# Proteins co-purifying with HA-tagged NPHP4 S862N in human SK-N-BE2 neuroblastoma cells

NPHP4 (nephrocystin-4) is a ciliary transition-zone protein that was identified here as a restriction factor for varicella-zoster virus; the S862N amino-acid substitution was found in people with severe VZV infections of the central nervous system and impairs this antiviral activity. HA-tagged NPHP4 carrying S862N was expressed in the human neuroblastoma line SK-N-BE2 and pulled down with anti-HA beads. Co-purifying proteins were compared with an anti-HA pull-down from cells expressing HA-tagged GFP.

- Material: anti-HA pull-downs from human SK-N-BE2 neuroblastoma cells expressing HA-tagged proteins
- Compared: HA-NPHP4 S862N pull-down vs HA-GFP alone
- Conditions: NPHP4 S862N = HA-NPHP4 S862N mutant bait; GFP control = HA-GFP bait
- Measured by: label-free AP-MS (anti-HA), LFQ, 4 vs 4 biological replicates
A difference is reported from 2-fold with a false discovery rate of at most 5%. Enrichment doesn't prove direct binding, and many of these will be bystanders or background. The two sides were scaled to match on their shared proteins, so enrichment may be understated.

Of 874 proteins tested, 152 were enriched.

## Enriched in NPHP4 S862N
- PFKP, ATP-dependent 6-phosphofructokinase, platelet type | 29x, 4/4 agree
- HSPH1, Heat shock protein 105 kDa | 20x, 4/4 agree
- PCM1, Pericentriolar material 1 protein | 16x, 4/4 agree
- DNAJC7, DnaJ homolog subfamily C member 7 | 13x, 4/4 agree
- DNAJA1, DnaJ homolog subfamily A member 1 | 11x, 4/4 agree
- DNAJA2, DnaJ homolog subfamily A member 2 | 10x, 4/4 agree
- POLRMT, DNA-directed RNA polymerase, mitochondrial | 9.5x, 4/4 agree
- PROX1, Prospero homeobox protein 1 | 8.9x, 4/4 agree
- CCAR2, Cell cycle and apoptosis regulator protein 2 | 8.8x, 4/4 agree
- TPX2, Targeting protein for Xklp2 | 8.8x, 4/4 agree
- TUBB, Tubulin beta chain | 8.4x, 4/4 agree
- RUVBL1, RuvB-like 1 | 7.8x, 4/4 agree
- TUBA1A/TUBA1C/TUBA1B/…, Tubulin alpha-1A chain | 7.5x, 4/4 agree
- CCT2, T-complex protein 1 subunit beta | 6.6x, 4/4 agree
- LGALS3BP, Galectin-3-binding protein | 6x, 4/4 agree
- CAD, Multifunctional protein CAD | 6x, 4/4 agree
- PHOX2B, Paired mesoderm homeobox protein 2B | 5.8x, 4/4 agree
- MAP1B, Microtubule-associated protein 1B | 5.6x, 4/4 agree
- TUBB2B, Tubulin beta-2B chain | 5.5x, 4/4 agree
- RUVBL2, RuvB-like 2 | 5.1x, 4/4 agree
- STIP1, Stress-induced-phosphoprotein 1 | 5x, 4/4 agree
- PRPH, Peripherin | 4.9x, 4/4 agree
- NEFM, Neurofilament medium polypeptide | 4.7x, 4/4 agree
- RPL23, Large ribosomal subunit protein uL14 | 4.6x, 4/4 agree
- CCT5, T-complex protein 1 subunit epsilon | 4.6x, 4/4 agree
- TUBB4B, Tubulin beta-4B chain | 4.5x, 4/4 agree
- ZFR, Zinc finger RNA-binding protein | 4.5x, 4/4 agree
- TCF12, Transcription factor 12 | 4.5x, 4/4 agree
- STAU2, Double-stranded RNA-binding protein Staufen homolog 2 | 4.4x, 4/4 agree
- INA, Alpha-internexin | 4.4x, 4/4 agree
- SMC1A, Structural maintenance of chromosomes protein 1A | 4.3x, 4/4 agree
- HNRNPF, Heterogeneous nuclear ribonucleoprotein F | 4.2x, 4/4 agree
- GTF3C1, General transcription factor 3C polypeptide 1 | 4.2x, 4/4 agree
- TUBB3, Tubulin beta-3 chain | 4.2x, 4/4 agree
- KDM1A, Lysine-specific histone demethylase 1A | 4.1x, 4/4 agree
- HSPA8, Heat shock cognate 71 kDa protein | 4.1x, 4/4 agree
- WIZ, Protein Wiz | 4x, 4/4 agree
- MAP7D1, MAP7 domain-containing protein 1 | 4x, 4/4 agree
- LDHB, L-lactate dehydrogenase B chain | 3.9x, 4/4 agree
- SUGP2, SURP and G-patch domain-containing protein 2 | 3.9x, 4/4 agree
- TRIM28, Transcription intermediary factor 1-beta | 3.9x, 4/4 agree
- USP36, Ubiquitin carboxyl-terminal hydrolase 36 | 3.9x, 4/4 agree
- MKI67, Proliferation marker protein Ki-67 | 3.7x, 4/4 agree
- CCT4, T-complex protein 1 subunit delta | 3.7x, 4/4 agree
- CCT8, T-complex protein 1 subunit theta | 3.7x, 4/4 agree
- VEZF1, Vascular endothelial zinc finger 1 | 3.6x, 4/4 agree
- TFAP2B, Transcription factor AP-2-beta | 3.6x, 4/4 agree
- CBX8, Chromobox protein homolog 8 | 3.6x, 4/4 agree
- POLR2B, DNA-directed RNA polymerase II subunit RPB2 | 3.5x, 4/4 agree
- SMC3, Structural maintenance of chromosomes protein 3 | 3.5x, 4/4 agree
- HDAC2, Histone deacetylase 2 | 3.4x, 4/4 agree
- FASN, Fatty acid synthase | 3.3x, 4/4 agree
- HNRNPH1, Heterogeneous nuclear ribonucleoprotein H | 3.3x, 4/4 agree
- MTHFD1, C-1-tetrahydrofolate synthase, cytoplasmic | 3.2x, 4/4 agree
- GATA3, Trans-acting T-cell-specific transcription factor GATA-3 | 3.2x, 4/4 agree
- NES, Nestin | 3.1x, 4/4 agree
- TUBB4A, Tubulin beta-4A chain | 3.1x, 4/4 agree
- PPP2R2A, Serine/threonine-protein phosphatase 2A 55 kDa regulatory subunit B alpha isoform | 3x, 4/4 agree
- EEF1D, Elongation factor 1-delta | 3x, 4/4 agree
- GTF3C2, General transcription factor 3C polypeptide 2 | 2.9x, 4/4 agree
- PRRC2A, Protein PRRC2A | 2.9x, 4/4 agree
- PYCR1, Pyrroline-5-carboxylate reductase 1, mitochondrial | 2.9x, 4/4 agree
- MATR3, Matrin-3 | 2.8x, 4/4 agree
- PGAM5, Serine/threonine-protein phosphatase PGAM5, mitochondrial | 2.7x, 4/4 agree
- PFKM, ATP-dependent 6-phosphofructokinase, muscle type | 2.7x, 4/4 agree
- RPL10, Large ribosomal subunit protein uL16 | 2.7x, 4/4 agree
- CNOT1, CCR4-NOT transcription complex subunit 1 | 2.7x, 4/4 agree
- RALY, RNA-binding protein Raly | 2.7x, 4/4 agree
- PPP2R1A, Serine/threonine-protein phosphatase 2A 65 kDa regulatory subunit A alpha isoform | 2.6x, 4/4 agree
- AIFM1, Apoptosis-inducing factor 1, mitochondrial | 2.6x, 4/4 agree
- MTA2, Metastasis-associated protein MTA2 | 2.6x, 4/4 agree
- SGPL1, Sphingosine-1-phosphate lyase 1 | 2.6x, 4/4 agree
- ZNF326, DBIRD complex subunit ZNF326 | 2.6x, 4/4 agree
- TIMM50, Mitochondrial import inner membrane translocase subunit TIM50 | 2.6x, 4/4 agree
- CEP170, Centrosomal protein of 170 kDa | 2.5x, 4/4 agree
- FUBP3, Far upstream element-binding protein 3 | 2.5x, 4/4 agree
- TCP1, T-complex protein 1 subunit alpha | 2.5x, 4/4 agree
- KIF5B, Kinesin-1 heavy chain | 2.5x, 4/4 agree
- TUBG2/TUBG1, Tubulin gamma-2 chain | 2.5x, 4/4 agree
- MRPL47, Large ribosomal subunit protein uL29m | 2.4x, 4/4 agree
- CNP, 2',3'-cyclic-nucleotide 3'-phosphodiesterase | 2.4x, 4/4 agree
- STRBP, Spermatid perinuclear RNA-binding protein | 2.4x, 4/4 agree
- TUFM, Elongation factor Tu, mitochondrial | 2.4x, 4/4 agree
- NFIB, Nuclear factor 1 B-type | 2.4x, 4/4 agree
- POLR2E, DNA-directed RNA polymerases I, II, and III subunit RPABC1 | 2.4x, 4/4 agree
- TRMT10C, tRNA methyltransferase 10 homolog C | 2.4x, 4/4 agree
- DYNLRB1/DYNLRB2, Dynein light chain roadblock-type 1 | 2.4x, 4/4 agree
- STMN2, Stathmin-2 | 2.4x, 4/4 agree
- RFC3, Replication factor C subunit 3 | 2.4x, 3/3 agree
- ELAVL3, ELAV-like protein 3 | 2.3x, 4/4 agree
- NUMA1, Nuclear mitotic apparatus protein 1 | 2.3x, 4/4 agree
- ZNF281, Zinc finger protein 281 | 2.3x, 4/4 agree
- VIM, Vimentin | 2.3x, 4/4 agree
- CEND1, Cell cycle exit and neuronal differentiation protein 1 | 2.3x, 4/4 agree
- DYNC1H1, Cytoplasmic dynein 1 heavy chain 1 | 2.3x, 4/4 agree
- RPS27, Small ribosomal subunit protein eS27 | 2.3x, 4/4 agree
- ADAR, Double-stranded RNA-specific adenosine deaminase | 2.2x, 4/4 agree
- MTA1, Metastasis-associated protein MTA1 | 2.2x, 4/4 agree
- EBF3/EBF1/EBF2, Transcription factor COE3 | 2.2x, 2/2 agree
- HNRNPK, Heterogeneous nuclear ribonucleoprotein K | 2.2x, 4/4 agree
- RPL4, Large ribosomal subunit protein uL4 | 2.2x, 4/4 agree
- RANBP2, E3 SUMO-protein ligase RanBP2 | 2.2x, 4/4 agree
- CSDE1, Cold shock domain-containing protein E1 | 2.1x, 4/4 agree
- HCFC1, Host cell factor 1 | 2.1x, 4/4 agree
- HSPD1, 60 kDa heat shock protein, mitochondrial | 2.1x, 4/4 agree
- DDB1, DNA damage-binding protein 1 | 2.1x, 4/4 agree
- NEFL, Neurofilament light polypeptide | 2.1x, 4/4 agree
- HSPA1B/HSPA1A, Heat shock 70 kDa protein 1B | 2.1x, 4/4 agree
- NUFIP2, FMR1-interacting protein NUFIP2 | 2x, 2/2 agree
- HLTF, Helicase-like transcription factor | 2x, 4/4 agree
- CCT7, T-complex protein 1 subunit eta | 2x, 4/4 agree
- DDX28, Probable ATP-dependent RNA helicase DDX28 | 2x, 4/4 agree
- PELO, Protein pelota homolog | 2x, 2/2 agree
- PSMD3, 26S proteasome non-ATPase regulatory subunit 3 | 2x, 4/4 agree

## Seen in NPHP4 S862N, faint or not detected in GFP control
- NPHP4, Nephrocystin-4 | 4/4 replicates
- GSE1, Genetic suppressor element 1 | 4/4 replicates
- BAG2, BAG family molecular chaperone regulator 2 | 4/4 replicates
- MAGED1, Melanoma-associated antigen D1 | 4/4 replicates
- RCOR1, REST corepressor 1 | 4/4 replicates
- AKAP8, A-kinase anchor protein 8 | 4/4 replicates
- N4BP2, NEDD4-binding protein 2 | 4/4 replicates
- DDX24, ATP-dependent RNA helicase DDX24 | 4/4 replicates
- MRPL12, Large ribosomal subunit protein bL12m | 4/4 replicates
- ARHGAP32, Rho GTPase-activating protein 32 | 4/4 replicates
- RPGRIP1L, Protein fantom | 4/4 replicates
- UPF1, Regulator of nonsense transcripts 1 | 4/4 replicates
- ELP1, Elongator complex protein 1 | 4/4 replicates
- TCF4, Transcription factor 4 | 4/4 replicates
- GTF3C4, General transcription factor 3C polypeptide 4 | 4/4 replicates
- AKAP8L, A-kinase anchor protein 8-like | 4/4 replicates
- CORO7/PAM16, Coronin-7 | 4/4 replicates
- NPHP1, Nephrocystin-1 | 4/4 replicates
- HAND2, Heart- and neural crest derivatives-expressed protein 2 | 4/4 replicates
- EMILIN1, EMILIN-1 | 4/4 replicates
- FXR1, RNA-binding protein FXR1 | 4/4 replicates
- AHDC1, Transcription factor Gibbin | 4/4 replicates
- MYCN, N-myc proto-oncogene protein | 4/4 replicates
- ATP2B1/ATP2B4, Plasma membrane calcium-transporting ATPase 1 | 4/4 replicates
- ARMCX4, Armadillo repeat-containing X-linked protein 4 | 4/4 replicates
- HNRNPH2, Heterogeneous nuclear ribonucleoprotein H2 | 4/4 replicates
- MTCL2, Microtubule cross-linking factor 2 | 4/4 replicates
- CDC27, Cell division cycle protein 27 homolog | 4/4 replicates
- DHX33, ATP-dependent RNA helicase DHX33 | 4/4 replicates
- ANKRD44, Serine/threonine-protein phosphatase 6 regulatory ankyrin repeat subunit B | 4/4 replicates
- DNAJB1, DnaJ homolog subfamily B member 1 | 4/4 replicates
- NDUFAF4, NADH dehydrogenase [ubiquinone] 1 alpha subcomplex assembly factor 4 | 4/4 replicates
- DCAKD, Dephospho-CoA kinase domain-containing protein | 4/4 replicates
- RCN3, Reticulocalbin-3 | 4/4 replicates
- DNAJB12, DnaJ homolog subfamily B member 12 | 4/4 replicates
- RCOR2, REST corepressor 2 | 4/4 replicates
- EML4, Echinoderm microtubule-associated protein-like 4 | 4/4 replicates
- RCOR3, REST corepressor 3 | 4/4 replicates

The known NPHP4 partner RPGRIP1L was detected with the mutant bait but not the GFP control, and PCM1 and a set of chaperones (HSPH1, DNAJA1, DNAJA2, DNAJC7, STIP1, CCT subunits) were strongly enriched, much as with the wild-type protein. Neuronal cytoskeletal proteins such as neurofilaments NEFM and NEFL and peripherin also appear, reflecting the neuroblastoma background. The bait was overexpressed, and chaperone enrichment may partly reflect folding of the large tagged protein.